hemY – Protein HemY in Escherichia coli

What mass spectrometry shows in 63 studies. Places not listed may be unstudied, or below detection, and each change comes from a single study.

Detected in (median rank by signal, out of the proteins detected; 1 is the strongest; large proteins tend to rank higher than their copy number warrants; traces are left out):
• cultured cells (Escherichia coli with Piromyces finnis) | no. 560 of 1600 (1 study)
• cultured cells | no. 640 of 1900 (51 studies, middle half 570 to 760)
• biofilm | no. 720 of 2100 (2 studies, 620 to 820)
• cultured cells (Escherichia coli with Escherichia virus T7) | no. 1100 of 2700 (1 study)
• cultured cells (Escherichia coli with Escherichia phage hildybeyeler) | no. 1000 of 2400 (1 study)
• SNU-C5 cells (Homo sapiens with Escherichia coli) | no. 6300 of 9100 (1 study)

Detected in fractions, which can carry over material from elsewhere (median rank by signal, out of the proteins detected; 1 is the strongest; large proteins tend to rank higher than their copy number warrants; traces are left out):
• cultured cells, membrane vesicles, gradient fraction 4 | no. 130 of 2000 (1 study)
• cultured cells, Tris/SDS-soluble fraction | no. 81 of 650 (1 study)
• cultured cells, membrane vesicles, gradient fraction 5 | no. 170 of 2000 (1 study)
• cultured cells, membrane vesicles, gradient fraction 3 | no. 160 of 1600 (1 study)
• cultured cells, membranes | no. 210 of 1600 (2 studies, 130 to 290)
• cultured cells, membrane vesicles, gradient fraction 6 | no. 240 of 2000 (1 study)
• cultured cells, Tris/Triton X-100-soluble fraction | no. 170 of 820 (1 study)
• cultured cells, protein aggregates | no. 340 of 2400 (1 study)
• cultured cells, membrane vesicles, gradient fraction 7 | no. 350 of 2000 (1 study)
• cultured cells, membrane vesicles, gradient fraction 11 | no. 340 of 1900 (1 study)
• cultured cells, insoluble fraction | no. 370 of 2000 (2 studies, 230 to 510)
• cultured cells, soluble high molecular weight fraction | no. 420 of 1800 (1 study)
• cultured cells, inclusion bodies | no. 340 of 1100 (1 study)
• cultured cells, membrane vesicles, gradient fraction 8 | no. 520 of 2000 (1 study)

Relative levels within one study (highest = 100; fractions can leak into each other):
• fractions of cultured cells: membrane vesicles, gradient fraction 4 100, membrane vesicles, gradient fraction 3 80, membrane vesicles, gradient fraction 5 75, membrane vesicles, gradient fraction 6 53, down to membrane vesicles 24
• fractions of cultured cells: Tris/SDS-soluble fraction 100, Tris/Triton X-100-soluble fraction 42

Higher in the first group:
• periplasmic hGH production (DsbA signal peptide) vs empty vector [Escherichia coli W3110 Δrha cells carrying a rhamnose-inducible expression vector, grown in LB]: 2.5× (n=3)
• periplasmic hGH production (Hbp signal peptide) vs empty vector [Escherichia coli W3110 Δrha cells carrying a rhamnose-inducible expression vector, grown in LB]: 3.2× (n=3)
• periplasmic hGH production (OmpA signal peptide) vs empty vector [Escherichia coli W3110 Δrha cells carrying a rhamnose-inducible expression vector, grown in LB]: 3.5× (n=3)
• periplasmic hGH production (PhoA signal peptide) vs empty vector [Escherichia coli W3110 Δrha cells carrying a rhamnose-inducible expression vector, grown in LB]: 2.6× (n=3)
• K4M* strain vs K4e parental strain, during mevalonate production [engineered formatotrophic Escherichia coli K4 strains carrying the mevalonate pathway plasmid]: 1.9× (n=4)
• evolved K4Me2 vs K4e parental strain, during mevalonate production [engineered formatotrophic Escherichia coli K4 strains carrying the mevalonate pathway plasmid]: 1.7× (n=4)
• evolved K4Me2 vs K4e parental strain [engineered formatotrophic Escherichia coli K4 strains]: 1.6× (n=3)

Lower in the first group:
• 0.5 mM IPTG vs no IPTG, phaB plasmid [engineered E. coli strain MX203 cultures]: 1.6× (n=3)

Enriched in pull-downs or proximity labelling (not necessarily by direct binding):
• PpiD-SPA pull-down vs control pull-down [anti-FLAG pull-downs of peptidisc-reconstituted membrane proteome from Escherichia coli K-12 cells]: 4.3× (n=6)
• SecY-SPA pull-down vs control pull-down [anti-FLAG pull-downs of peptidisc-reconstituted membrane proteome from Escherichia coli K-12 cells]: 26× (n=3)

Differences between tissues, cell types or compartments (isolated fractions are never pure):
• Tris/Triton X-100-soluble fraction vs Tris-soluble fraction [Escherichia coli K-12 MG1655 cells grown in LB to early stationary phase]: quantified only in Triton-soluble (n=3)
• Tris/SDS-soluble fraction vs Tris-soluble fraction [Escherichia coli K-12 MG1655 cells grown in LB to early stationary phase]: quantified only in SDS-soluble (n=3)